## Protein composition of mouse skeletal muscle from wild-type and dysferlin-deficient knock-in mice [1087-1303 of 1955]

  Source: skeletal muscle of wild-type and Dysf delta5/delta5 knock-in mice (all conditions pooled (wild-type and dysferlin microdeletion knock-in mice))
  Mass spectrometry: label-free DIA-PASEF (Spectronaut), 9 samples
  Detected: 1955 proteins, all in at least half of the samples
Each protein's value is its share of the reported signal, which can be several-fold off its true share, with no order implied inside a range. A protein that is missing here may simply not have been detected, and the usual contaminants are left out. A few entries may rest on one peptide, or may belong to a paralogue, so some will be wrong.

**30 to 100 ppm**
  Acp6 Lysophosphatidic acid phosphatase type 6
  Akr1a1 Aldo-keto reductase family 1 member A1
  Bcl2l13 Bcl-2-like protein 13
  Capn3 Calpain-3
  Capns1 Calpain small subunit 1
  Cct2 T-complex protein 1 subunit beta
  Cd47 Leukocyte surface antigen CD47
  Coro1b Coronin-1B
  Cryz Quinone oxidoreductase
  Dctn1 Dynactin subunit 1
  Dhrs4 Dehydrogenase/reductase SDR family member 4
  Diaph1 Protein diaphanous homolog 1
  Dpp3 Dipeptidyl peptidase 3
  Eepd1 Endonuclease/exonuclease/phosphatase family domain-containing protein 1
  Eif3h Eukaryotic translation initiation factor 3 subunit H
  Elavl1 ELAV-like protein 1
  Eps15 Epidermal growth factor receptor substrate 15
  Erlin1 Erlin-1
  Fgg Fibrinogen gamma chain
  Gart Trifunctional purine biosynthetic protein adenosine-3
  Hdgf Hepatoma-derived growth factor
  Ilk Scaffold protein ILK
  Itih3 Inter-alpha-trypsin inhibitor heavy chain H3
  Kcnj11 ATP-sensitive inward rectifier potassium channel 11
  Lman1 Protein ERGIC-53
  Lmod3 Leiomodin-3
  Lpcat3 Lysophospholipid acyltransferase 5
  Mcam Cell surface glycoprotein MUC18
  Mcu Calcium uniporter protein, mitochondrial
  Mif Macrophage migration inhibitory factor
  mt-Nd2 NADH-ubiquinone oxidoreductase chain 2
  Mydgf Myeloid-derived growth factor
  Ndufb8 NADH dehydrogenase [ubiquinone] 1 beta subcomplex subunit 8, mitochondrial
  Nek9 Serine/threonine-protein kinase Nek9
  Pitpna Phosphatidylinositol transfer protein alpha isoform
  Plaa Phospholipase A-2-activating protein
  Ppm1b Protein phosphatase 1B
  Prkab2 5'-AMP-activated protein kinase subunit beta-2
  Prkca Protein kinase C alpha type
  Psmd4 26S proteasome non-ATPase regulatory subunit 4
  Psme1 Proteasome activator complex subunit 1
  Rab6a Ras-related protein Rab-6A
  Rars1 Arginine--tRNA ligase, cytoplasmic
  Rer1 Protein RER1
  Rps27l Small ribosomal subunit protein eS27-like
  Serpind1 Heparin cofactor 2
  Tln1 Talin-1
  Tmed4 Transmembrane emp24 domain-containing protein 4
  Tspan8 Tetraspanin-8
  Ucp3 Putative mitochondrial transporter UCP3
  Usp9x Ubiquitin carboxyl-terminal hydrolase 9X
  Vps26a Vacuolar protein sorting-associated protein 26A
  Xdh Xanthine dehydrogenase/oxidase

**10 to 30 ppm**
  Aamdc Mth938 domain-containing protein
  Abhd11 sn-1-specific diacylglycerol lipase ABHD11
  Acaca Acetyl-CoA carboxylase 1
  Aco1 Cytoplasmic aconitate hydratase
  Acox1 Peroxisomal acyl-coenzyme A oxidase 1
  Actr3 Actin-related protein 3
  Adhfe1 Hydroxyacid-oxoacid transhydrogenase, mitochondrial
  Afg3l1 Mitochondrial inner membrane m-AAA protease component AFG3L1
  Aga N(4)-(beta-N-acetylglucosaminyl)-L-asparaginase
  Akr1b7 Aldo-keto reductase family 1 member B7
  Akr7a2 Aflatoxin B1 aldehyde reductase member 2
  Alad Delta-aminolevulinic acid dehydratase
  Ank3 Ankyrin-3
  Anxa3 Annexin A3
  Ap1m1 AP-1 complex subunit mu-1
  Ap2b1 AP-2 complex subunit beta
  Asb2 Ankyrin repeat and SOCS box protein 2
  Bcam Basal cell adhesion molecule
  Bpnt2 Golgi-resident adenosine 3',5'-bisphosphate 3'-phosphatase
  C1qbp Complement component 1 Q subcomponent-binding protein, mitochondrial
  Cav2 Caveolin-2
  Ccdc134 Coiled-coil domain-containing protein 134
  Ccdc47 PAT complex subunit CCDC47
  Cdc37 Hsp90 co-chaperone Cdc37
  Cenpv Centromere protein V
  Chdh Choline dehydrogenase, mitochondrial
  Clic4 Chloride intracellular channel protein 4
  Cluh Clustered mitochondria protein homolog
  Clybl Citramalyl-CoA lyase, mitochondrial
  Cmpk1 UMP-CMP kinase
  Col4a1 Collagen alpha-1(IV) chain
  Copb1 Coatomer subunit beta
  Cox7a1 Cytochrome c oxidase subunit 7A1, mitochondrial
  Csnk2a1 Casein kinase II subunit alpha
  Cst3 Cystatin-C
  Cyp27a1 Sterol 26-hydroxylase, mitochondrial
  Cyrib CYFIP-related Rac1 interactor B
  Dag1 Dystroglycan 1
  Dctn4 Dynactin subunit 4
  Ddx5 Probable ATP-dependent RNA helicase DDX5
  Derl1 Derlin-1
  Dhrs7 Dehydrogenase/reductase SDR family member 7
  Dhrs7b Dehydrogenase/reductase SDR family member 7B
  Dnajb4 DnaJ homolog subfamily B member 4
  Dpep1 Dipeptidase 1
  Dpp7 Dipeptidyl peptidase 2
  Dynll1/Dynll2 Dynein light chain 1, cytoplasmic
  Echdc1 Ethylmalonyl-CoA decarboxylase
  Eif2b1 Translation initiation factor eIF2B subunit alpha
  Eif3a Eukaryotic translation initiation factor 3 subunit A
  Eif3g Eukaryotic translation initiation factor 3 subunit G
  Eif3l Eukaryotic translation initiation factor 3 subunit L
  Eif4e Eukaryotic translation initiation factor 4E
  Emc2 ER membrane protein complex subunit 2
  Emc3 ER membrane protein complex subunit 3
  Epb41l2 Band 4.1-like protein 2
  Erp44 Endoplasmic reticulum resident protein 44
  Etf1 Eukaryotic peptide chain release factor subunit 1
  Fahd2a Oxaloacetate tautomerase Fahd2a, mitochondrial
  Farsb Phenylalanine--tRNA ligase beta subunit
  Fermt2 Fermitin family homolog 2
  G6pdx Glucose-6-phosphate 1-dehydrogenase X
  Gfm1 Elongation factor G, mitochondrial
  Gna13 Guanine nucleotide-binding protein subunit alpha-13
  Golt1b Vesicle transport protein GOT1B
  Gpc1 Glypican-1
  Gstz1 Maleylacetoacetate isomerase
  H2bc26/H2bu2 Histone H2B type 3-B
  Hal Histidine ammonia-lyase
  Hars2 Histidine--tRNA ligase, mitochondrial
  Hnrnpdl Heterogeneous nuclear ribonucleoprotein D-like
  Hnrnph1 Heterogeneous nuclear ribonucleoprotein H
  Hsph1 Heat shock protein 105 kDa
  Htra2 Serine protease HTRA2, mitochondrial
  Hyou1 Hypoxia up-regulated protein 1
  Iqgap1 Ras GTPase-activating-like protein IQGAP1
  Isoc1 Isochorismatase domain-containing protein 1
  Itih2 Inter-alpha-trypsin inhibitor heavy chain H2
  Itpa Inosine triphosphate pyrophosphatase
  Kpnb1 Importin subunit beta-1
  Lancl1 Glutathione S-transferase LANCL1
  Lars1 Leucine--tRNA ligase, cytoplasmic
  Lnpk Endoplasmic reticulum junction formation protein lunapark
  Lypla1 Acyl-protein thioesterase 1
  Magt1 Dolichyl-diphosphooligosaccharide--protein glycosyltransferase subunit MAGT1
  Map2k1 Dual specificity mitogen-activated protein kinase kinase 1
  Map2k6 Dual specificity mitogen-activated protein kinase kinase 6
  Map3k20 Mitogen-activated protein kinase kinase kinase 20
  Mars1 Methionine--tRNA ligase, cytoplasmic
  Mecp2 Methyl-CpG-binding protein 2
  Mesd LRP chaperone MESD
  Mgll Monoglyceride lipase
  Mlf1 Myeloid leukemia factor 1
  Mpst 3-mercaptopyruvate sulfurtransferase
  Msn Moesin
  Msrb3 Methionine-R-sulfoxide reductase B3, mitochondrial
  mt-Co3 Cytochrome c oxidase subunit 3
  Mtdh Protein LYRIC
  Naxd ATP-dependent (S)-NAD(P)H-hydrate dehydratase
  Naxe NAD(P)H-hydrate epimerase
  Nceh1 Neutral cholesterol ester hydrolase 1
  Nefm Neurofilament medium polypeptide
  Nfib Nuclear factor 1 B-type
  Nfs1 Cysteine desulfurase
  Npepl1 Probable aminopeptidase NPEPL1
  Nrap Nebulin-related-anchoring protein
  Nt5c3a Cytosolic 5'-nucleotidase 3A
  Oplah 5-oxoprolinase
  Pcbp2 Poly(rC)-binding protein 2
  Pdcd6ip Programmed cell death 6-interacting protein
  Pdk1 [Pyruvate dehydrogenase (acetyl-transferring)] kinase isozyme 1, mitochondrial
  Pdlim1 PDZ and LIM domain protein 1
  Pgp Glycerol-3-phosphate phosphatase
  Phgdh D-3-phosphoglycerate dehydrogenase
  Pitpnb Phosphatidylinositol transfer protein beta isoform
  Pitrm1 Presequence protease, mitochondrial
  Plg Plasminogen
  Pmpca Mitochondrial-processing peptidase subunit alpha
  Pon2 Serum paraoxonase/arylesterase 2
  Postn Periostin
  Ppa2 Inorganic pyrophosphatase 2, mitochondrial
  Ppic Peptidyl-prolyl cis-trans isomerase C
  Ppp3cb Serine/threonine-protein phosphatase 2B catalytic subunit beta isoform
  Prx Periaxin
  Psap Prosaposin
  Psmc6 26S proteasome regulatory subunit 10B
  Ptgr3 Prostaglandin reductase-3
  Q91V76 Ester hydrolase C11orf54 homolog
  Rab14 Ras-related protein Rab-14
  Rab21 Ras-related protein Rab-21
  Rap2c Ras-related protein Rap-2c
  Rcc1 Regulator of chromosome condensation
  Rhoa Transforming protein RhoA
  Rtn4ip1 NAD(P)H oxidoreductase RTN4IP1, mitochondrial
  Samhd1 Deoxynucleoside triphosphate triphosphohydrolase SAMHD1
  Scn4a Sodium channel protein type 4 subunit alpha
  Sec22b Vesicle-trafficking protein SEC22b
  Septin11 Septin-11
  Serpinh1 Serpin H1
  Sgpl1 Sphingosine-1-phosphate lyase 1
  Sirt2 NAD-dependent protein deacetylase sirtuin-2
  Slc16a1 Monocarboxylate transporter 1
  Slc25a31 ADP/ATP translocase 4
  Sorbs2 Sorbin and SH3 domain-containing protein 2
  Srpra Signal recognition particle receptor subunit alpha
  Srsf5 Serine/arginine-rich splicing factor 5
  Srsf6 Serine/arginine-rich splicing factor 6
  Stt3a Dolichyl-diphosphooligosaccharide--protein glycosyltransferase subunit STT3A
  Taco1 Translational activator of cytochrome c oxidase 1
  Tagln2 Transgelin-2
  Tefm Transcription elongation factor, mitochondrial
  Thop1 Thimet oligopeptidase
  Timm44 Mitochondrial import inner membrane translocase subunit TIM44
  Tmed10 Transmembrane emp24 domain-containing protein 10
  Tpp2 Tripeptidyl-peptidase 2
  Tpt1 Translationally-controlled tumor protein
  Trim28 Transcription intermediary factor 1-beta
  Trip10 Cdc42-interacting protein 4
  Twf2 Twinfilin-2
  Ube2l3 Ubiquitin-conjugating enzyme E2 L3
  Uqcr10 Cytochrome b-c1 complex subunit 9
  Vars1 Valine--tRNA ligase
  Vps4b Vacuolar protein sorting-associated protein 4B
  Vwa8 von Willebrand factor A domain-containing protein 8